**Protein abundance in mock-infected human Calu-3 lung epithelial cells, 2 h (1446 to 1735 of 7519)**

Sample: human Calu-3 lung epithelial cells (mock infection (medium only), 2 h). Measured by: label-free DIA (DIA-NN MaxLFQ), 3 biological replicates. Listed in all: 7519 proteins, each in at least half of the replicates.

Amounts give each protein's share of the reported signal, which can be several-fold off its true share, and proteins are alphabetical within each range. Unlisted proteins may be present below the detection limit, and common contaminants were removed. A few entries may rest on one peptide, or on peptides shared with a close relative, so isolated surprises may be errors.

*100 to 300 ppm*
symbol	accession
ALDH1L2	Q3SY69
BCAT2	O15382
CPVL	Q9H3G5
CSDE1	O75534
DDX27	Q96GQ7
DECR2	Q9NUI1
DFFA	O00273
DNAJC8	O75937
DNAJC9	Q8WXX5
DYNC1LI1	Q9Y6G9
EBNA1BP2	Q99848
EIF2AK2	P19525
GCA	P28676
GSPT2	Q8IYD1
HSDL2	Q6YN16
IDH3B	O43837
KYAT3	Q6YP21
LSM12	Q3MHD2
LUC7L3	O95232
MRPL9	Q9BYD2
NDUFA10	O95299
NDUFS4	O43181
NLN	Q9BYT8
NME3	Q13232
NUDCD1	Q96RS6
OCIAD2	Q56VL3
OPA1	O60313
PAK4	O96013
PIN4	Q9Y237
PIR	O00625
PLOD2	O00469
PTPA	Q15257
PURB	Q96QR8
RAB5B	P61020
RP2	O75695
S100A16	Q96FQ6
SEPTIN10	Q9P0V9
SKIC8	Q9GZS3
SRPRB	Q9Y5M8
TOLLIP	Q9H0E2
TRMT112	Q9UI30
TWF1	Q12792
VPS4A	Q9UN37
XPO5	Q9HAV4

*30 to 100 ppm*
gene	accession
A1BG	P04217
ABCF2	Q9UG63
ABHD14B	Q96IU4
ABHD16A	O95870
ACBD3	Q9H3P7
ACIN1	Q9UKV3
ACO1	P21399
ACSL1	P33121
ADAM9	Q13443
ADSL	P30566
AGK	Q53H12
AGPAT1	Q99943
AK3	Q9UIJ7
ALDH6A1	Q02252
ANXA6	P08133
AP3B1	O00203
AP3M1	Q9Y2T2
AP3S1	Q92572
ARFGAP1	Q8N6T3
ARPC5L	Q9BPX5
ATP1B3	P54709
ATP2C1	P98194
ATP6V0C	P27449
ATP6V1B2	P21281
BAIAP2	I3L3J7
BPGM	P07738
BPNT1	O95861
CAPS	Q13938
CBX1	P83916
CCDC47	Q96A33
CCDC57	J3KRQ8
CEPT1	Q9Y6K0
CFB	P00751
CHCHD3	Q9NX63
CHD4	A0A2R8Y521
CHMP3	Q9Y3E7
CLIC4	Q9Y696
CLMN	Q96JQ2
CLNS1A	P54105
CMTM4	Q8IZR5
CNIH4	Q9P003
CNOT1	A5YKK6
COLGALT1	Q8NBJ5
CSK	P41240
CSNK1A1	P48729
CSTF3	Q12996
CTSZ	Q9UBR2
CYP51A1	Q16850
DAP3	P51398
DDX43	Q9NXZ2
DNAAF5	Q86Y56
DPM1	O60762
DRAP1	Q14919
DUSP3	P51452
EHD1	Q9H4M9
EHHADH	Q08426
EPDR1	Q9UM22
ERGIC3	Q9Y282
FAF1	Q9UNN5
FAH	P16930
FAHD1	Q6P587
FAM50A	Q14320
FKBP9	O95302
FN1	P02751
GALNT7	Q86SF2
GBA1	P04062
GCLC	P48506
GGH	Q92820
GHITM	Q9H3K2
GIPC1	O14908
GLRX5	Q86SX6
GMDS	O60547
GMPPB	Q9Y5P6
GNL1	P36915
GOLPH3L	Q9H4A5
GPAA1	O43292
GPHN	Q9NQX3
GPS1	A0A096LP07
GRB2	P62993
GRSF1	Q12849
HDAC1	Q13547
HID1	Q8IV36
HLA-DRA	P01903
HTATSF1	O43719
IDE	P14735
IDH3G	P51553
IMP3	Q9NV31
INTS10	Q9NVR2
IPO4	Q8TEX9
IPO9	Q96P70
ITGA6	P23229
ITGAV	P06756
IVD	P26440
JRKL	Q9Y4A0
KIF13B	Q9NQT8
KLK6	Q92876
KPNA6	O60684
LANCL1	O43813
LIMA1	Q9UHB6
LIPA	P38571
LMAN2L	Q9H0V9
LXN	Q9BS40
LYPLA2	O95372
MACF1	H3BPE1
MACROH2A2	Q9P0M6
MAP2K3	P46734
MAPK3	P27361
MPC2	O95563
MPST	P25325
MRPL13	Q9BYD1
MRPL16	Q9NX20
MRPL23	Q16540
MRPL24	Q96A35
MRPL3	P09001
MRPL38	Q96DV4
MRPL46	Q9H2W6
MRPL58	Q14197
MRPS22	P82650
MRPS34	P82930
MT-CO1	P00395
MYCBP	Q99417
MYG1	Q9HB07
MYH10	P35580
MYO1D	O94832
NAE1	Q13564
NAGK	H7C286
NCLN	Q969V3
NCOA5	Q9HCD5
NDUFAB1	O14561
NDUFB4	O95168
NDUFB6	O95139
NDUFS7	O75251
NDUFV1	P49821
NEDD4L	Q96PU5
NEU1	Q99519
NMES1	Q9C002
NMI	Q13287
NOLC1	Q14978
NOP16	Q9Y3C1
NOP2	P46087
NT5E	P21589
NUP50	Q9UKX7
NUP62	P37198
NXF1	Q9UBU9
OAT	P04181
P4HA1	P13674
PAIP1	Q9H074
PARD6B	Q9BYG5
PDCD10	Q9BUL8
PDZK1IP1	Q13113
PFDN1	O60925
PFKL	P17858
PHF5A	Q7RTV0
PHLDA2	Q53GA4
PICALM	H0YD48
PIGS	Q96S52
PITRM1	Q5JRX3
PKLR	P30613
PKP2	Q99959
PLCH1	Q4KWH8
PML	P29590
PMVK	Q15126
POLR1C	O15160
POLR2C	P19387
PPP1R14B	Q96C90
PPP2R5D	Q14738
PRKAA1	Q13131
PRKCI	P41743
PRPF31	Q8WWY3
PRPF4	O43172
PRPF40A	O75400
PRRC2C	Q9Y520
PSMD10	O75832
PTER	Q96BW5
PTGES2	Q9H7Z7
PURA	Q00577
PUS1	Q9Y606
PYCR2	Q96C36
PYCR3	Q53H96
PYM1	Q9BRP8
RAB11A	P62491
RAB11FIP1	Q6WKZ4
RAB13	P51153
RAB25	P57735
RAP1B	F5GZG1
RBBP7	Q16576
RETREG3	Q86VR2
REXO2	Q9Y3B8
RFC5	P40937
RHEB	Q15382
RNMT	O43148
RO60	P10155
RPA2	P15927
RPL7L1	Q6DKI1
RRAS	P10301
SACM1L	Q9NTJ5
SAMHD1	Q9Y3Z3
SART3	Q15020
SBDS	Q9Y3A5
SCAMP2	O15127
SCAMP3	O14828
SEC24A	O95486
SERPINB8	P50452
SFXN3	Q9BWM7
SHOC1	Q5VXU9
SLC25A22	Q9H936
SLC39A11	Q8N1S5
SMAP1	Q8IYB5
SMC1A	Q14683
SNW1	Q13573
SNX6	Q9UNH7
SOAT1	P35610
SPAG9	O60271
SQLE	Q14534
SRC	P12931
SRSF10	O75494
STARD3	Q14849
STK26	Q9P289
STRBP	Q96SI9
SYVN1	Q86TM6
TAF15	Q92804
TCERG1	O14776
THOC2	Q8NI27
THUMPD1	Q9NXG2
TMEM106B	Q9NUM4
TMEM41A	Q96HV5
TMX3	Q96JJ7
TPR	P12270
TRIO	O75962
TRMT10C	Q7L0Y3
TSPAN8	P19075
TTC1	Q99614
TYMP	P19971
UBE2L6	O14933
UBQLN1	Q9UMX0
UBQLN2	Q9UHD9
UFL1	O94874
UPF1	Q92900
UQCRB	P14927
VPS25	Q9BRG1
WDR11	Q9BZH6
WDR36	Q8NI36
WDR6	Q9NNW5
YARS2	Q9Y2Z4
YTHDF1	Q9BYJ9
ZC3HAV1	Q7Z2W4